PHB2 Prohibitin in Macaca mulatta

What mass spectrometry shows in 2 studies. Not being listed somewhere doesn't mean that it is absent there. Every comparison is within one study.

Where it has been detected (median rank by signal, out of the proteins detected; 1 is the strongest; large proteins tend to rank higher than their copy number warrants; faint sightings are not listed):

- adrenal gland: rank 170 of 7100 (1 study)
- liver: rank 160 of 4900 (1 study)
- thymus: rank 460 of 6800 (1 study)
- primary visual cortex: rank 330 of 1200 (1 study)
- thyroid gland: rank 730 of 5000 (1 study)
- entorhinal cortex: rank 370 of 1300 (1 study)
- dorsolateral prefrontal cortex: rank 360 of 1100 (1 study)
- femoral artery: rank 640 of 3500 (1 study)